## Homo sapiens SP1 (Transcription factor Sp1) (entries 1 to 194 of 388)

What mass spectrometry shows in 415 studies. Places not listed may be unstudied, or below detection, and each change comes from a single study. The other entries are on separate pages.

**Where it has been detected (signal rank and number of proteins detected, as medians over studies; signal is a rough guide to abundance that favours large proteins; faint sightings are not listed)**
- Merkel cell carcinoma xenograft tumor (Homo sapiens with Mus musculus) [no. 1700 of 11000 (1 study)]
- K029A cells [no. 1500 of 6600 (1 study)]
- colorectal cancer organoid cells [no. 1000 of 3000 (1 study)]
- LM2 cells [no. 2000 of 7400 (1 study)]
- KM12L4a cells [no. 1800 of 5600 (1 study)]
- cultured breast cell line [no. 2000 of 6900 (1 study)]
- glioblastoma cells [no. 2000 of 7200 (1 study)]
- Huh-7 Lunet cells [no. 1300 of 2700 (1 study)]
- neural progenitor cells [no. 2100 of 7300 (3 studies, 2100 to 4200)]
- OVCAR-3 cells [no. 1200 of 2100 (1 study)]
- T-ALL cells [no. 2200 of 7500 (1 study)]
- SK-OV-3 cells [no. 1400 of 2800 (2 studies, 1000 to 1700)]
- KBM-7 cells [no. 2300 of 7500 (1 study)]
- mammary epithelial and breast cancer cell lines [no. 1700 of 4300 (1 study)]
- SW1990 cells [no. 2200 of 7000 (1 study)]
- OVCAR-8 cells [no. 2100 of 6600 (1 study)]
- NCI-H929 cells [no. 2400 of 8500 (1 study)]
- NALM-6 cells [no. 2500 of 8100 (1 study)]
- fibroblasts (Homo sapiens with Human betaherpesvirus 5) [no. 2300 of 6900 (1 study)]
- KMS-34 cells [no. 1900 of 4700 (1 study)]
- D283 Med cells [no. 2800 of 9600 (1 study)]
- T2 cells [no. 2000 of 4700 (1 study)]
- NBL-S cells [no. 1800 of 3900 (1 study)]
- Ishikawa cells [no. 2500 of 6800 (1 study)]
- SW620 cells [no. 2300 of 5700 (2 studies, 2100 to 2500)]
- mammary xenograft tumor (Homo sapiens with Mus musculus) [no. 2700 of 8100 (1 study)]
- OCI cells [no. 1600 of 2600 (1 study)]
- colon cancer cells [no. 2400 of 6100 (1 study)]
- monocytes [no. 1900 of 3900 (1 study)]
- embryoid bodies [no. 2600 of 7200 (1 study)]
- HaCaT cells (Homo sapiens with Human alphaherpesvirus 1) [no. 2500 of 6600 (1 study)]
- SW480 cells [no. 2800 of 7900 (3 studies, 2200 to 5800)]
- SNU-C5 cells (Homo sapiens with Escherichia coli) [no. 3000 of 9100 (1 study)]
- JJN-3 cells [no. 2900 of 8400 (1 study)]
- NLF cells [no. 1900 of 3600 (1 study)]
- P12-ICHIKAWA cells [no. 1900 of 3300 (1 study)]
- CCRF-CEM cells [no. 2000 of 3600 (1 study)]
- SNU-C5 cells [no. 2900 of 8000 (1 study)]
- BE(2)-C cells [no. 1900 of 3500 (1 study)]
- MOLT-4 cells [no. 2500 of 5600 (2 studies, 2300 to 2600)]
- MV4-11 cells [no. 2700 of 6700 (4 studies, 1200 to 6300)]
- Kasumi-1 cells [no. 2200 of 4500 (3 studies, 2100 to 3200)]
- MDA-MB-231 cells [no. 2600 of 5900 (11 studies, middle half 2300 to 2900)]
- RCC4 cells [no. 2700 of 6300 (1 study)]
- NCI-H23 cells [no. 2700 of 6100 (2 studies, 2000 to 3400)]
- HK-2 cells (Homo sapiens with Severe acute respiratory syndrome coronavirus 2) [no. 2300 of 4300 (1 study)]
- OE33 cells [no. 2400 of 4600 (2 studies, 1700 to 3000)]
- ovarian clear cell carcinoma cells [no. 2700 of 6100 (1 study)]
- U2OS cells [no. 3000 of 7400 (9 studies, middle half 2800 to 4300)]
- HEL cells [no. 2600 of 5500 (1 study)]
- DKFZ-BT66 cells [no. 2700 of 5700 (1 study)]
- CD34+ hematopoietic stem/progenitor cells [no. 2900 of 7000 (1 study)]
- H460 cells [no. 2900 of 6500 (1 study)]
- double-positive cells [no. 2700 of 5800 (1 study)]
- tumor [no. 2800 of 6200 (1 study)]
- RS4;11 cells [no. 2700 of 5800 (1 study)]
- EBC-1 cells [no. 2500 of 5000 (2 studies, 1600 to 3400)]
- PEER cells [no. 2100 of 3400 (1 study)]
- DLD-1 cells [no. 2200 of 3800 (3 studies, 1300 to 4000)]
- bone marrow plasma cells [no. 2800 of 5900 (1 study)]
- hematopoietic stem cells [no. 2100 of 3500 (1 study)]
- DAOY cells [no. 3000 of 7000 (1 study)]
- CD34+ bone marrow cells [no. 2300 of 4100 (1 study)]
- BeWo b30 cells [no. 2300 of 4000 (1 study)]
- DKFZ-BT40 cells [no. 2800 of 5600 (1 study)]
- ALL-SIL cells [no. 2100 of 3300 (1 study)]
- THP-1 cells [no. 2900 of 6000 (7 studies, 1200 to 3300)]
- LM3 cells [no. 2700 of 5300 (1 study)]
- HSC-6 cells [no. 2100 of 3200 (1 study)]
- neutrophils [no. 2100 of 3200 (1 study)]
- QH cells [no. 2200 of 3500 (1 study)]
- KYSE-270 cells [no. 3400 of 8300 (1 study)]
- SK-N-BE(2) cells [no. 3100 of 6800 (2 studies, 2300 to 3800)]
- SK-N-BE(2)-C cells [no. 2600 of 4700 (1 study)]
- 1BR3-hTERT cells [no. 3200 of 7400 (1 study)]
- acute myeloid leukemia cells [no. 2500 of 4300 (1 study)]
- LOUCY cells [no. 2300 of 3600 (1 study)]
- A549-hACE2 cells [no. 3100 of 6700 (1 study)]
- HPB-ALL cells [no. 2200 of 3200 (1 study)]
- HSB-2 cells [no. 2200 of 3300 (1 study)]
- HCCLM3 cells [no. 2900 of 5800 (1 study)]
- SUP-T1 cells [no. 2100 of 3100 (1 study)]
- ML-2 cells [no. 2900 of 5800 (1 study)]
- HPAC cells [no. 3000 of 6100 (1 study)]
- HT-1080 cells [no. 3500 of 8200 (3 studies, 2100 to 5200)]
- HEK293T cells [no. 3100 of 6300 (16 studies, middle half 2100 to 4000)]
- naive T cells [no. 2800 of 5400 (1 study)]
- gastric cancer cell lines [no. 3300 of 7500 (1 study)]
- A549-hACE2 cells (Homo sapiens with Severe acute respiratory syndrome coronavirus 2) [no. 3200 of 6700 (1 study)]
- jejunal enterocytes [no. 3100 of 6200 (1 study)]
- MCF7 and T47D cells [no. 3400 of 7400 (1 study)]
- peripheral blood mononuclear cells [no. 3200 of 6600 (1 study)]
- low-grade serous ovarian carcinoma cell lines [no. 2900 of 5500 (1 study)]
- RPMI-8226 cells [no. 3100 of 6200 (2 studies, 2700 to 3500)]
- HEK293 cells [no. 3300 of 7100 (27 studies, middle half 2500 to 4400)]
- A549 cells (Homo sapiens with Human adenovirus C serotype 5) [no. 3000 of 5600 (1 study)]
- KARPAS-45 cells [no. 2300 of 3400 (1 study)]
- pancreatic tumor [no. 3600 of 8200 (2 studies, 3200 to 4000)]
- OCI-AML2 cells [no. 3100 of 6100 (1 study)]
- HFFF-TERT fibroblasts (Homo sapiens with human cytomegalovirus) [no. 3400 of 7300 (1 study)]
- PANC-1 cells [no. 3600 of 7800 (3 studies, 2500 to 5100)]
- RPTEC/TERT1 cells [no. 2600 of 4000 (1 study)]
- breast [no. 3100 of 5900 (1 study)]
- pluripotent stem cells [no. 3100 of 5600 (1 study)]
- OCI-AML3 cells [no. 3000 of 5200 (2 studies, 2700 to 3200)]
- kidney organoids [no. 2400 of 3500 (1 study)]
- K562 cells [no. 3400 of 6900 (17 studies, middle half 2600 to 4100)]
- peripheral blood leukemia cells [no. 3100 of 5600 (3 studies, 2800 to 3400)]
- A431 cells [no. 3700 of 8000 (2 studies)]
- NT2 cells [no. 3200 of 6100 (2 studies, 1200 to 5300)]
- HCT116 cells [no. 3300 of 6500 (16 studies, middle half 2500 to 4300)]
- AML cells [no. 3200 of 5800 (2 studies, 2400 to 3900)]
- U937 cells [no. 3300 of 6100 (4 studies, 2800 to 4100)]
- SU.86.86 cells [no. 3700 of 7900 (1 study)]
- RC-K8 cells [no. 3700 of 7800 (1 study)]
- trophectoderm-like cells [no. 3900 of 8600 (1 study)]
- A549 cells (Homo sapiens with Simian adenovirus Y25 with Severe acute respiratory syndrome coronavirus 2) [no. 3300 of 6400 (1 study)]
- THP-1 cells (Homo sapiens with Semliki Forest virus) [no. 2900 of 4900 (1 study)]
- mesenchymal stem cells [no. 3600 of 7200 (2 studies, 3300 to 3800)]
- MIA PaCa-2 cells [no. 3400 of 6500 (4 studies, 3300 to 5800)]
- Hs 578T cells [no. 3200 of 5800 (1 study)]
- SW480 and SW620 cells [no. 2600 of 3700 (1 study)]
- MOLM-13 cells [no. 3200 of 5800 (1 study)]
- LS180 cells [no. 4400 of 11000 (1 study)]
- embryonic stem cells [no. 3800 of 8100 (4 studies, 2900 to 4400)]
- tonsil [no. 3000 of 5000 (1 study)]
- PLB-985 cells [no. 3300 of 5900 (1 study)]
- SCC13 cells [no. 2800 of 4400 (1 study)]
- NT2-D1 cells [no. 3000 of 5000 (1 study)]
- A375 cells [no. 3400 of 6200 (7 studies, 2400 to 4700)]
- memory T cells [no. 3200 of 5500 (1 study)]
- RKO cells [no. 3700 of 7300 (3 studies, 1700 to 4900)]
- T cells [no. 2700 of 4000 (3 studies, 1900 to 3700)]
- peripheral blood AML blasts [no. 3200 of 5500 (1 study)]
- MCF-7 cells [no. 3700 of 7300 (12 studies, middle half 2600 to 4600)]
- SIG-M5 cells [no. 3300 of 5800 (1 study)]
- A-498 cells [no. 3700 of 7400 (1 study)]
- Jurkat cells [no. 3500 of 6500 (13 studies, middle half 2000 to 3600)]
- NB4 cells [no. 3400 of 6000 (1 study)]
- AML blasts [no. 3100 of 5000 (1 study)]
- AC16 cells (Homo sapiens with Severe acute respiratory syndrome coronavirus 2) [no. 2900 of 4400 (1 study)]
- MM.1S cells [no. 3500 of 6400 (6 studies, 1800 to 4300)]
- BT-20 cells [no. 4000 of 8100 (1 study)]
- blood neutrophils [no. 2900 of 4400 (2 studies, 2900 to 3000)]
- luminal progenitor cells [no. 3400 of 5800 (1 study)]
- neurons [no. 3300 of 5800 (1 study)]
- Mono-Mac-6 cells [no. 3400 of 6000 (1 study)]
- nasal epithelium ALI culture (Homo sapiens with Severe acute respiratory syndrome coronavirus 2) [no. 2900 of 4300 (1 study)]
- HUVEC-CS cells [no. 3400 of 5900 (1 study)]
- Flp-In T-REx 293 cells [no. 4000 of 8300 (1 study)]
- iPSC-derived cardiomyocytes [no. 4700 of 11000 (1 study)]
- Ewing sarcoma xenograft tumors (Homo sapiens with Mus musculus) [no. 3300 of 5600 (1 study)]
- nasal epithelium ALI culture [no. 2900 of 4300 (1 study)]
- ERα-CALUX cells [no. 3100 of 4700 (1 study)]
- Huh7 cells (Homo sapiens with Severe acute respiratory syndrome coronavirus 2) [no. 3900 of 7600 (1 study)]
- metastatic pancreatic ductal adenocarcinoma tumor [no. 3700 of 7000 (1 study)]
- 293T cells [no. 3900 of 7600 (1 study)]
- LNCaP AI cells [no. 3700 of 6700 (1 study)]
- SK-MEL-147 cells [no. 4000 of 8000 (1 study)]
- T-REx-293 cells [no. 3800 of 7100 (2 studies, 3300 to 4300)]
- PL-21 cells [no. 3400 of 5700 (1 study)]
- SET-2 cells [no. 3500 of 5900 (1 study)]
- 293T cells (Homo sapiens with Severe acute respiratory syndrome coronavirus 2) [no. 4000 of 7600 (1 study)]
- OCI-AML5 cells [no. 3500 of 5900 (1 study)]
- fibroblasts [no. 3900 of 7200 (2 studies, 2800 to 4900)]
- SH-SY5Y cells [no. 4100 of 8000 (8 studies, middle half 3200 to 5100)]
- HEK293 Flp-In cells [no. 4200 of 8400 (1 study)]
- iPSC-derived microglia [no. 3700 of 6500 (1 study)]
- Huh7 cells [no. 4000 of 7500 (6 studies, 1900 to 4800)]
- ovarian tumor [no. 4200 of 8100 (2 studies, 4100 to 4300)]
- UT-7 cells [no. 3600 of 5900 (1 study)]
- cervical squamous cell carcinoma cells [no. 3700 of 6300 (1 study)]
- 22Rv1 cells [no. 3300 of 5100 (3 studies, 2300 to 3700)]
- EOL-1 cells [no. 3600 of 5900 (1 study)]
- BLM cells [no. 4100 of 7700 (1 study)]
- H9 embryonic stem cells [no. 3200 of 4600 (1 study)]
- SUM159PT cells [no. 3500 of 5500 (1 study)]
- GP2d cells [no. 3800 of 6200 (1 study)]
- NCI-H2030 cells [no. 4200 of 7900 (1 study)]
- mobilized peripheral blood CD34+ cells [no. 4400 of 8300 (1 study)]
- A549 cells [no. 4000 of 7100 (12 studies, middle half 3400 to 4200)]
- Calu-3 cells [no. 4100 of 7400 (1 study)]
- NCI-H660 cells [no. 4700 of 9500 (1 study)]
- LPS141 cells [no. 3900 of 6600 (1 study)]
- OCI-Ly1 cells [no. 4300 of 7900 (1 study)]
- EA.hy926 cells [no. 4300 of 7900 (2 studies, 4100 to 4400)]
- HFFF-TERT fibroblasts (Homo sapiens with Human betaherpesvirus 5) [no. 4300 of 7800 (1 study)]
- CD4+CCR6+ T cells [no. 3400 of 5000 (1 study)]
- A549-ACE2 cells (Homo sapiens with Severe acute respiratory syndrome coronavirus 2) [no. 3700 of 6000 (2 studies, 3700 to 3800)]
- A549-ACE2 cells [no. 3700 of 6000 (2 studies, 3500 to 4000)]
- GSC456 glioblastoma stem cells [no. 4000 of 7000 (1 study)]
- TEX cells [no. 4000 of 6800 (1 study)]
- UM-UC-3 cells [no. 3500 of 5200 (1 study)]
- colorectal tumor [no. 4900 of 10000 (1 study)]